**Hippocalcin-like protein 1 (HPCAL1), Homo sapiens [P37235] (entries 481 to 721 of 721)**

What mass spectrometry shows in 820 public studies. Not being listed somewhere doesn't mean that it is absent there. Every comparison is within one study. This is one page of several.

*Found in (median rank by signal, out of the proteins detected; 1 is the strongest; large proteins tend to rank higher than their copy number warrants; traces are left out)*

• osteosarcoma cells; rank 3700 of 7100 (1 study)
• organotypic epidermis; rank 3600 of 6700 (1 study)
• A2780 cells; rank 3800 of 7600 (2 studies, 3500 to 4100)
• Caco-2 cells; rank 3800 of 7400 (1 study)
• OV231 cells; rank 3800 of 7200 (1 study)
• HFFF2 cells (Homo sapiens with Human betaherpesvirus 5); rank 3700 of 6800 (1 study)
• T-REx-293 cells; rank 4300 of 8900 (1 study)
• kidney tubules; rank 3200 of 5000 (1 study)
• iPSC-derived neural cells; rank 4200 of 8300 (1 study)
• Ewing sarcoma xenograft tumors (Homo sapiens with Mus musculus); rank 3400 of 5600 (1 study)
• anterior lens capsule; rank 3400 of 5500 (1 study)
• D283 Med cells; rank 4600 of 9600 (1 study)
• 293T cells (Homo sapiens with Severe acute respiratory syndrome coronavirus 2); rank 4100 of 7600 (1 study)
• 293T cells; rank 4100 of 7600 (1 study)
• iPSC-derived cardiomyocytes; rank 5000 of 11000 (1 study)
• HaCaT cells (Homo sapiens with Human alphaherpesvirus 1); rank 3600 of 5800 (1 study)
• Huh7 cells (Homo sapiens with SARS coronavirus); rank 3800 of 6500 (1 study)
• QBI-293 cells; rank 4000 of 7000 (1 study)
• JeKo-1 cells; rank 3600 of 5500 (1 study)
• induced pluripotent stem cells; rank 4300 of 7700 (6 studies, 1200 to 5600)
• CD8+ CAR-T cells; rank 4000 of 6400 (1 study)
• metastatic pancreatic ductal adenocarcinoma tumor; rank 4200 of 7000 (1 study)
• midbrain organoids; rank 4000 of 6300 (1 study)
• IMR-90 cells; rank 4400 of 7500 (1 study)
• mammary xenograft tumor (Homo sapiens with Mus musculus); rank 4600 of 8100 (1 study)
• KYSE-270 cells; rank 4600 of 8300 (1 study)
• ovarian clear cell carcinoma cells; rank 4000 of 6100 (1 study)
• PEO1 cells; rank 4000 of 6300 (1 study)
• KM12C cells; rank 4200 of 6800 (1 study)
• U1 cells (Homo sapiens with Human immunodeficiency virus 1); rank 4100 of 6400 (1 study)
• OV81.2 cells; rank 4500 of 7200 (1 study)
• iPSC-derived midbrain progenitor cells; rank 4500 of 6700 (1 study)
• Huh7 cells (Homo sapiens with MERS coronavirus); rank 4500 of 6900 (1 study)
• Ishikawa cells; rank 4600 of 6800 (1 study)
• SW1463 cells; rank 5200 of 8600 (1 study)
• fibroblasts (Homo sapiens with human cytomegalovirus); rank 4500 of 6600 (1 study)
• embryonic stem cells; rank 4700 of 6900 (1 study)
• Ewing sarcoma cells; rank 4800 of 7300 (1 study)
• HEK293 Flp-In cells; rank 5200 of 8400 (1 study)
• trophectoderm-like cells; rank 5300 of 8600 (1 study)
• Flp-In T-REx 293 cells; rank 5600 of 8300 (1 study)

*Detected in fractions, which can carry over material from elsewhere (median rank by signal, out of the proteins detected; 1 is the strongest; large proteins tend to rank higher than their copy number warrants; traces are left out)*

• neuroblastoma xenograft, plasma membrane; rank 190 of 4300 (1 study)
• white matter, extracellular vesicles; rank 180 of 3500 (1 study)
• SK-N-BE(2)-C cells, plasma membrane; rank 420 of 4900 (1 study)
• prefrontal cortex, large extracellular vesicles; rank 200 of 1100 (1 study)
• PANC-1 cells, extracellular vesicles; rank 310 of 2500 (1 study)
• frontal cortex, extracellular matrix; rank 190 of 900 (1 study)
• hippocampus, RIPA buffer extract; rank 420 of 4200 (1 study)
• cerebral cortex, synaptoneurosomes; rank 550 of 5400 (1 study)
• HCT116 cells, nucleus; rank 530 of 4700 (1 study)
• spinal cord, synaptoneurosomes; rank 580 of 5500 (1 study)
• cerebral cortex, microvessels; rank 630 of 6100 (1 study)
• HCT116 cells, membranes; rank 500 of 3800 (1 study)
• NBL-S cells, plasma membrane; rank 580 of 4800 (1 study)
• brain microvessels, microvessels; rank 340 of 1600 (1 study)
• K562 cells, lysosomes; rank 520 of 3700 (1 study)
• engineered vascular tissue, soluble extract; rank 850 of 8100 (1 study)
• MDA-MB-231 cells, extracellular vesicles; rank 430 of 2000 (1 study)
• MDA-MB-231 cells, culture medium; rank 430 of 1900 (2 studies, 160 to 690)
• bronchoalveolar lavage fluid, depleted of abundant proteins; rank 440 of 1700 (1 study)
• trophectoderm stem cells, extracellular vesicles; rank 520 of 2300 (1 study)
• Jurkat cells, extracellular vesicles; rank 710 of 4100 (2 studies, 200 to 1200)
• PANC-1 cells, culture medium; rank 620 of 2800 (1 study)
• fibroblasts, cytosol; rank 1000 of 6100 (1 study)
• fibroblasts, cytosol (Homo sapiens with Murine respirovirus); rank 1100 of 5900 (1 study)
• MIA PaCa-2 cells, culture medium; rank 730 of 2600 (1 study)
• PC-3 cells, membranes; rank 990 of 4600 (1 study)
• K562 cells, lysosomal insoluble fraction; rank 880 of 3600 (1 study)
• amniotic fluid, extracellular vesicles; rank 910 of 3400 (1 study)
• P493-6 cells, membranes; rank 820 of 2700 (1 study)
• pancreatic cancer cell lines, culture medium; rank 1000 of 4100 (1 study)
• A549 cells, late endosomes (Homo sapiens with Influenza A virus); rank 1300 of 7200 (1 study)
• A549 cells, early endosomes (Homo sapiens with Influenza A virus); rank 1400 of 7400 (1 study)
• lung cancer cell lines, culture medium; rank 1100 of 4100 (1 study)
• hippocampus, lysis buffer extract; rank 1100 of 4300 (1 study)
• retina, RIPA buffer extract; rank 1200 of 4600 (1 study)
• NB-EBC1 cells, plasma membrane; rank 1200 of 5000 (1 study)
• SK-N-AS cells, plasma membrane; rank 1200 of 4400 (1 study)
• colorectal cancer cell lines, culture medium; rank 1200 of 4100 (1 study)
• SH-SY5Y cells, plasma membrane; rank 1300 of 4600 (1 study)
• NGP cells, plasma membrane; rank 1500 of 5500 (1 study)
• iPSC-derived cardiac fibroblast matrix, decellularized extracellular matrix; rank 1600 of 5700 (1 study)

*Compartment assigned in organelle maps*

• cytosol (UniProt gives membrane); U2OS cells, THP-1 cells, iNeurons, CFBE41o- cells, A549 cells
• cytoplasm (UniProt gives membrane); MRC-5 cells, fibroblasts

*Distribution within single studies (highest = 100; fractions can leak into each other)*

• pleura cancer cell lines 100, kidney cancer cell lines 65, central nervous system cancer cell lines 57, biliary tract cancer cell lines 40, down to soft tissue cancer cell lines 10
• hCMEC/D3 cells plasma membrane 100, hCMEC/D3 cells crude membranes 74, HBMEC/ciB cells plasma membrane 55, HBMEC/ciB cells crude membranes 41
• MDA-MB-157 cells 100, BT-20 cells 80, SUM149PT cells 74, HCC1143 cells 65, down to CAL-51 cells 37
• MDA-MB-231 cells 100, HCC1937 cells 90, BT-549 cells 55, MDA-MB-468 cells 52, down to HCC1599 cells 34
• neural progenitor cells 100, cortical neurons 81, induced pluripotent stem cells 26
• NB4 cells 100, ME-1 cells 94, MV4-11 cells 84, MOLM-13 cells 71, down to RS4;11 cells 13
• RPMI-7951 cells 100, A375 cells 88, SK-MEL-1 cells 80, G-361 cells 22, down to SK-MEL-3 cells 14
• CCRF-HSB-2 cells 100, ALL-PO cells 87, SUP-B15 cells 86, MHH-CALL-4 cells 81, down to HPB-ALL cells 19
• TT cells 100, SU.86.86 cells 59, COR-L24 cells 46, KYSE-270 cells 4
• HUVEC 100, iPSC-derived endothelial cells 23, induced pluripotent stem cells 5
• fractions of trophectoderm stem cells: extracellular vesicles 100, whole 26
• SK-N-AS cells 100, CAL-33 cells 16, Jurkat cells 15, HEK293T cells 5
• stromal vascular fraction 100, white adipose tissue 94, adipocytes 20
• RPE1 cells 100, HCT116 cells 34, U2OS cells 16, HEK293T cells 8
• SNU-387 cells 100, HLE cells 16, PH5CH hepatocytes 14, HuH-1 cells 12, down to HuH-6 cells 2
• NCI-H2030 cells 100, NCI-H1975 cells 78, SK-MEL-147 cells 53, BLM cells 51, down to Jurkat cells 20
• SNU-387 cells 100, PH5CH-LTm cells 18, HLE cells 16, PH5CH cells 14, down to Huh-6 cells 2
• NCI-H1437 cells culture medium 100, NCI-H1975 cells culture medium 55, NCI-H23 cells culture medium 22
• GIN8 cells 100, astrocytes 60, GIN28 cells 45, GIN31 cells 37
• GIN8 cells membranes 100, GIN28 cells membranes 37, astrocytes membranes 30, GIN31 cells membranes 24
• PANC-1 cells 100, PANC-1 and stellate cell co-culture 85
• ES-2 cells 100, CaOV3 cells 47, OVSAHO cells 44, SK-OV-3 cells 37, down to JHOC-5 cells 24
• NOMO-1 cells 100, MOLM-16 cells 28, K562 cells 27
• MDA-MB-231 cells 100, MCF10A cells 23, BT-549 cells 17

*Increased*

• human A549 lung adenocarcinoma cells; dexamethasone (1 µM, 48 h) vs untreated: 2.5× (n=4)
• human A673 Ewing sarcoma cells with doxycycline-inducible EWSR1-FLI1 shRNA; doxycycline-induced EWSR1-FLI1 knockdown vs untreated: 1.7× (n=3)
• extracellular vesicles isolated from human amniotic fluid; term vs second trimester gestation: 3.2× (n=6)
• chromatin fraction of human BLaER1 cells; 24 h after induction vs uninduced, both DMSO vehicle: 2.8× (n=3)
• 10-week cortical organoids differentiated from human induced pluripotent stem cells vs human induced pluripotent stem cells (UCLiOO017-A-1 line); cortical organoids (IDMA medium) vs undifferentiated iPSCs: 14× (n=3)
• 10-week cortical organoids differentiated from human induced pluripotent stem cells vs human induced pluripotent stem cells (UCLiOO017-A-1 line); cortical organoids (BrainPhys medium) vs undifferentiated iPSCs: 4.1× (n=3)
• cultured human cells; FBL knockdown vs scrambled control, 48 h: 1.4× (n=3)
• cultured human cells; FBL knockdown vs scrambled control, 96 h: 1.7× (n=3)
• human neural stem cells differentiated in culture for 14 days vs human neural stem cells in culture; 14 days of differentiation (PBS) vs undifferentiated: 1.9× (n=3)
• human neocortex-derived neuroepithelial stem cell cultures; 30 days of differentiation vs undifferentiated stem cells: 7× (n=3)
• human neocortex-derived neuroepithelial stem cell cultures; 60 days of differentiation vs undifferentiated stem cells: 7.1× (n=3)
• human neocortex-derived neuroepithelial stem cell cultures; 90 days of differentiation vs undifferentiated stem cells: 6.6× (n=3)
• human neocortex-derived neuroepithelial stem cell cultures; 120 days of differentiation vs undifferentiated stem cells: 2.3× (n=2)
• human EW-3 Ewing sarcoma cells with doxycycline-inducible EWSR1-ERG shRNA; doxycycline-induced EWSR1-ERG knockdown vs untreated: 1.6× (n=3)
• human EW-7 Ewing sarcoma cells with doxycycline-inducible EWSR1-FLI1 shRNA; doxycycline-induced EWSR1-FLI1 knockdown vs untreated: 1.5× (n=3)
• patient-derived GNS166 glioma stem cells cultured as adherent neural stem cell cultures; 5 µM FRB44 vs untreated: 2.1× (n=4)
• patient-derived GNS166 glioma stem cells cultured as adherent neural stem cell cultures; 5 µM FRB56 vs untreated: 2.1× (n=4)
• human H1944 lung adenocarcinoma cells grown after hormone deprivation; hydrocortisone (2.75 µM, 48 h) vs vehicle: 2.1× (n=3)
• human HCC827 lung adenocarcinoma cells; gefitinib-resistant HCC827/GR vs parental HCC827: 1.8× (n=3)
• human HCT116 colorectal carcinoma cells; Melissa officinalis extract (375 µg/ml, 48 h) vs vehicle control: 1.3× (n=3)
• human HL-60 acute myeloid leukemia cells; venetoclax-azacitidine resistant subline vs parental: 2.1× (n=4)
• human HL-60 cells; ATRA (10 µM, 72 h) vs no ATRA, wild type: quantified only in WT 72 h ATRA (n=2)
• human HL-60 clone 15 cells; sodium butyrate (0.5 mM, 5 days) vs undifferentiated: 1.8× (n=4)
• human HL-60 clone 15 cells; sodium butyrate plus IL-5 (5 days) vs undifferentiated: 1.9× (n=4)
• human HT29 colorectal cancer cells; PHD2 and GSTP1 double knockout vs control: 2× (n=3)
• NP-40-insoluble fraction of human IMR90 lung fibroblasts; replicative senescent vs proliferative: 2.2× (n=4)
• NP-40-insoluble fraction of human IMR90 lung fibroblasts; replicative senescent vs proliferative, both ATP-supplemented: 2.4× (n=4)
• NP-40-soluble fraction of human IMR90 lung fibroblasts; replicative senescent vs proliferative, both ATP-supplemented: 1.6× (n=4)
• total lysate of human IMR90 lung fibroblasts; replicative senescent vs proliferative: 1.7× (n=4)
• proliferative early-passage human IMR90 lung fibroblasts; Inflachromene (5 days) vs untreated: 2.7× (n=3)
• human IMR90 lung fibroblasts; replicative senescence vs proliferative cells: 1.8× (n=4)
• human IMR90 lung fibroblasts; replicative senescence vs proliferative: 1.7× (n=4)
• human IMR90 lung fibroblasts; replicative senescence vs proliferative, both treated with 8 uM Bortezomib for 4 h: 1.6× (n=4)
• human hiPSC-derived Ngn2-induced neurons vs human hiPSCs; Ngn2-induced neurons (18 days) vs hiPSCs: 120× (n=2)
• human iPSC-derived NGN2-induced glutamatergic neurons; differentiation time point 10 vs time point 1: 15× (n=2)
• H9 human embryonic stem cells differentiating into induced neurons by NGN2 induction; day 6 vs day 0 of neuronal differentiation: 1.5× (n=2)
• H9 human embryonic stem cells differentiating into induced neurons by NGN2 induction; day 8 vs day 0 of neuronal differentiation: 1.4× (n=2)
• H9 human embryonic stem cells differentiating into induced neurons by NGN2 induction; day 10 vs day 0 of neuronal differentiation: 1.6× (n=2)
• H9 human embryonic stem cells differentiating into induced neurons by NGN2 induction; day 12 vs day 0 of neuronal differentiation: 2.1× (n=2)
• human iPSC-derived NGN2-induced glial-free excitatory neurons (igNeurons) differentiated from iPSCs; 9 days of differentiation vs undifferentiated iPSCs: quantified only in Day 9 (n=3)
• human iPSC-derived NGN2-induced glial-free excitatory neurons (igNeurons) differentiated from iPSCs; day 21 vs day 15 of differentiation: 1.8× (n=3)
• human iPSC-derived NGN2-induced glial-free excitatory neurons (igNeurons) differentiated from iPSCs; day 40 neurons vs undifferentiated iPSCs: quantified only in Day 40 (n=3)
• human iPSC-derived cells carrying doxycycline-inducible NGN2, cultured feeder-free; day 7 of neuronal induction vs undifferentiated iPSCs: 3.4× (n=3)
• human iPSC-derived cells carrying doxycycline-inducible NGN2, cultured feeder-free; day 14 of neuronal induction vs undifferentiated iPSCs: 4.9× (n=3)
• infrarenal abdominal aorta tissue from human adults; aneurysm tissue without thrombus vs control aorta: 3.6× (n=5)
• human iPSC-derived endothelial cells vs human induced pluripotent stem cells; iPSC-derived endothelial cells (day 21) vs undifferentiated iPSCs: 4× (n=3)
• human Ff-I01 iPSCs differentiated into hepatocyte-like cells in 2D culture; day 21 of differentiation vs day 0 iPSCs: 2.3× (n=3)
• human K029A melanoma cells; chronic BRAF-inhibitor resistant vs parental, both DMSO-treated: 2.7× (n=3)
• lysosomes isolated by Lyso-IP from human K562 CRISPRi cells (total lysosomal extract); MYLIP knockdown vs non-targeting control: 2× (n=3)
• human LUHMES cells differentiated towards neurons in culture; day 15 of differentiation vs day 0, wild type: 29× (n=3)
• membrane proteins from human lung adenocarcinoma cell lines; CL1-5 cell line vs CL1-0 cell line: 3.9× (n=3)
• human MDA-MB-231 breast cancer cells; palbociclib (7 days) vs DMSO, in serum-containing medium: 1.4× (n=2)
• serum-free culture medium of human MDA-MB-231 breast cancer cells; palbociclib (7 days) vs DMSO: 1.7× (n=3)
• human MDA-MB-231 breast cancer cells vs human MCF-10A breast epithelial cells; MDA-MB-231 triple-negative breast cancer cells vs non-tumorigenic MCF-10A cells: 4.3× (n=9)
• human MDA-MB-231 triple-negative breast cancer cells; radioresistant vs parental (radiosensitive): 4.1× (n=3)
• human MIA PaCa-2 pancreatic cancer cells; ERR1 shRNA vs scrambled shRNA: 1.7× (n=3)
• human MO3.13 oligodendroglial cell line; PMA vs untreated: 1.7× (n=3)
• surface proteins of human monocyte-derived macrophages differentiated in culture from CD14+ blood monocytes; interleukin-4 (M2a polarisation) vs M-CSF-only control: 2.1× (n=2)
• human NCI-H510 small cell lung cancer cells with doxycycline-inducible ONECUT2; ONECUT2 induction with doxycycline vs uninduced: 1.9× (n=4)
• neural progenitor cells differentiated from human induced pluripotent stem cells vs human induced pluripotent stem cells; neural progenitor cells vs pluripotent stem cells: 3.8× (n=6)
• human high-grade serous ovarian cancer cells; BCL2 inhibitor (72 h) vs DMSO: 2.4× (n=3)
• human PANC-1 pancreatic cancer cells; RMC-7977 (168 h) vs DMSO: 1.6× (n=3)
• human PC3 prostate cancer cells vs human RWPE-1 benign prostate epithelial cells; PC3 prostate cancer cells vs benign RWPE-1 cells, both in MEM: 6.8× (n=3)
• human RD-ES Ewing sarcoma cells with doxycycline-inducible EWSR1-FLI1 shRNA; doxycycline-induced EWSR1-FLI1 knockdown vs untreated: 2× (n=3)
• human ReNcell neural stem cells differentiated into neurons; day 3 vs day 0 of neuronal induction, 2D culture: 1.8× (n=2)
• human ReNcell neural stem cells differentiated into neurons; day 8 vs day 0 of neuronal induction, 2D culture: 2.4× (n=2)
• human ReNcell neural stem cells differentiated into neurons; day 18 vs day 0 of neuronal induction, 2D culture: 2.1× (n=2)
• in vitro differentiated human SGBS adipocytes; 10 µM TBBPA vs DMSO (8 days): 1.6× (n=4)
• in vitro differentiated human SGBS adipocytes; 10 µM TBBPS vs DMSO (8 days): 1.8× (n=4)
• human SH-SY5Y neuroblastoma cells; FT671 vs DMSO, undifferentiated: 1.9× (n=3)
• human SU-DHL-6 diffuse large B cell lymphoma cells; EZH2 inhibitor vs DMSO: 1.5× (n=4)
• human SUM159 breast cancer cells; MZ1-resistant vs parental: 2× (n=4)
• human SW1222 colorectal cancer cells; hypoxia vs normoxia, both at pH 7.4: 1.9× (n=3)
• human SW620 colorectal adenocarcinoma cells vs human SW480 colorectal adenocarcinoma cells; SW620 vs SW480 cells: 1.4× (n=3)
• intact dorsal forebrain-enriched telencephalic organoids grown from human H9 embryonic stem cells; day 60 vs day 40: 1.5× (n=3)
• PMA-differentiated human THP-1 macrophages vs human THP-1 cells; PMA-differentiated M0 macrophages vs undifferentiated THP-1 monocytes: 4.9× (n=3)
• human U1 promonocytic cells latently infected with HIV-1; prostratin vs untreated: 1.6× (n=3)
• human U251 glioblastoma cells under continuous temozolomide treatment; temozolomide for 6 days vs untreated: 1.6× (n=5)
• human UM-Chor1 chordoma cells expressing Cas9; TBXT-inhibiting DARPin D4 vs control DARPin E3_5, both with non-targeting sgRNA: 1.5× (n=3)
• human WaGa Merkel cell carcinoma cells; TA shRNA knockdown vs no knockdown, both with doxycycline for 9 days: 1.9× (n=3)
• human WaGa Merkel cell carcinoma cells; TA shRNA knockdown vs wild type (10 days): 2.1× (n=3)
• human WI-38 fibroblast cells; aging vs control: 1.9×

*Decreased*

• human ASC/TERT1 adipose-derived mesenchymal stem cells carrying a control shRNA vector; osteogenic induction for 14 days vs growth medium (day 0), control shRNA cells: 1.6× (n=3)
• primary B cells isolated from human peripheral blood and cultured; EBV infection (2 days) vs uninfected: 1.6× (n=3)
• primary B cells isolated from human peripheral blood and cultured; EBV infection (4 days) vs uninfected: 1.3× (n=3)
• human CRL-1620 brain cancer cells; Plasmax vs DMEM culture medium: 1.7× (n=3)
• human HCT116 colorectal cancer cells; BRG1 knockout after 8 months vs early time point: 1.6× (n=2)
• human induced pluripotent stem cells 201B7 vs human dermal fibroblasts HDF1388 in culture; iPSC 201B7 vs parental dermal fibroblasts: 3× (n=3)
• immortalized human KM155C25 skeletal muscle satellite cells; differentiation day 2 (48 h) vs proliferating myoblasts (day -1): 1.3× (n=3)
• immortalized human KM155C25 skeletal muscle satellite cells; differentiation day 3 (72 h) vs proliferating myoblasts (day -1): 1.4× (n=3)
• immortalized human KM155C25 skeletal muscle satellite cells; differentiation day 4 (96 h) vs proliferating myoblasts (day -1): 1.6× (n=3)
• surgically resected lung tissue from lung adenocarcinoma patients; lung adenocarcinoma vs matched adjacent normal lung: 2.2× (n=22)
• lung tissue of non-small cell lung cancer patients; lung tumor vs normal tumor-adjacent tissue: 2.3× (n=25)
• soluble protein fraction of human lung tissue; idiopathic pulmonary fibrosis vs non-ILD control: 3.5× (n=5)
• early-stage non-small cell lung cancer tumours; squamous cell carcinoma vs adenocarcinoma: 1.3× (n=32)
• human LX-2 hepatic stellate cell line lysates; TGF-β1 vs untreated: 1.6× (n=6)
• conditioned medium of human LX-2 hepatic stellate cell line; TGF-β1 vs untreated: 1.7× (n=4)
• human MCF7 breast cancer cells; tamoxifen-resistant (TAMR) vs parental, both serum-starved and unstimulated: 2.1× (n=3)
• human MCF7 breast cancer cells; long-term estrogen-deprived (LTED) cells in their own estrogen-free medium vs parental cells in normal medium: 1.6× (n=3)
• human MCF7 breast cancer cells; tamoxifen-resistant (TAMR) cells with 4-hydroxytamoxifen vs parental cells in normal medium: 2.1× (n=3)
• human MCF7 breast cancer cells; long-term estrogen deprivation vs parental regular medium: 2× (n=3)
• primary human myotubes differentiated in culture from skeletal muscle myoblasts in serum-free medium; IGF1 supplementation vs none, day 9 of differentiation: 1.8× (n=4)
• membrane proteins enriched by Triton X-114 phase separation from human P493-6 cells; 100 nM IMP1088 for 18 h vs DMSO: 2.5× (n=4)
• human PC-3 prostate cancer cells; long-term zinc treatment vs untreated: 1.7× (n=3)
• human SH-SY5Y neuroblastoma cells; differentiated vs undifferentiated, wild type: 1.9× (n=3)
• laser-microdissected grey matter of temporal cortex from human post-mortem brain; semantic dementia vs non-demented controls: 1.7× (n=22)
• PMA-differentiated human THP-1 macrophages; MVA infection (12 h) vs mock-infected (12 h): 1.4× (n=2)
• human WERI-RB1 retinoblastoma cells; etoposide-resistant WERI-ETOR vs parental WERI-RB1: 2.1× (n=5)

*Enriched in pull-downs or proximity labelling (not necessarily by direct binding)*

• Strep-Tactin pull-downs from human HEK293T cell lysate; ubiquitin pull-down vs empty beads: 3.2× (n=3)
• streptavidin pull-downs of newly synthesized extracellular matrix proteins from human NCI-H358 lung carcinoma cells grown in decellularized rat lung scaffolds; Ac4GalNAz-labelled pull-down vs vehicle (DMSO) pull-down: quantified only in scaffold Ac4GalNAz (n=3)
• biotin-azide Neutravidin pull-downs of photo-crosslinked probe-labelled proteins from human SJSA-1 cells; OB-b3 probe (1 µM) vs null probe (20 µM): quantified only in OB-b3 probe (n=4)
• biotin-azide Neutravidin pull-downs of photo-crosslinked probe-labelled proteins from human SJSA-1 cells; PP-2 probe (5 µM) vs null probe (20 µM): quantified only in PP-2 probe (n=4)

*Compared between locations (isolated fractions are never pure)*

• Homo sapiens; primary adipocytes vs stromal vascular fraction: 4.1× lower (n=7)
• Homo sapiens; blood outgrowth endothelial cells vs umbilical vein endothelial cells, both untreated: 1.8× higher (n=3)
• archival FFPE triple-negative breast cancer tissue, laser-microdissected cellular neighborhoods; immune-enriched vs tumor-enriched cellular neighborhood: 1.6× lower (n=4)
• Homo sapiens CD4+ T cells; nucleus vs cytosol, resting cells: 3.8× lower (n=3)
• Homo sapiens CD4+ T cells; membrane/organelle fraction vs cytosol, resting cells: 2× lower (n=3)
• Homo sapiens; cultured fibroblasts vs cultured keratinocytes: 3.9× higher (n=5)
• conditioned medium of human DiFi colorectal cancer cells grown in a 3D hollow-fiber bioreactor; non-vesicular fraction vs small EVs: 7.9× lower (n=4)
• Homo sapiens plasma membrane; HBMEC/ciB vs hCMEC/D3 plasma membrane: 1.6× lower (n=3)
• Homo sapiens; HCT116 vs HCT15 cells, both with BSA vehicle: 4.2× higher (n=6)
• human HEK293T cells expressing cleavable epitope-tagged REEP5; microsomes vs cell lysate: 1.3× lower (n=3)
• Homo sapiens; HUVECs vs iPSCs: 18× higher (n=3)
• extracellular vesicles from conditioned medium of human Jurkat cells; 100,000 g pellet vs 10,000 g pellet: 1.5× higher (n=3)
• Homo sapiens; KURAMOCHI vs OVSAHO cells: quantified only in OVSAHO (n=6)
• Homo sapiens; KURAMOCHI vs CAOV3 cells: quantified only in CAOV3 (n=6)
• extracellular vesicles from human MDA-MB-231 breast cancer cells; MoVes vs small EVs: 1.6× higher (n=3)
• Homo sapiens; hSYN1::dTomato+ neurons vs SOX2::EGFP+ progenitors at day 120: 1.9× higher (n=3)
• Homo sapiens; islets vs exocrine tissue, non-pregnant: 1.8× lower (n=6)
• Homo sapiens; PC3 vs 22RV1 cells, both vehicle controls in full medium: 2.8× higher (n=2)
• Homo sapiens prefrontal cortex; large EVs vs small EVs, both from non-demented controls: 4.2× higher (n=3, technical repeats)
• human SW480 colorectal cancer cells; large extracellular vesicles vs cell lysate: 3.7× higher (n=3)
• Homo sapiens trophectoderm stem cells; extracellular vesicles vs whole cell lysate: 4.1× higher (n=6)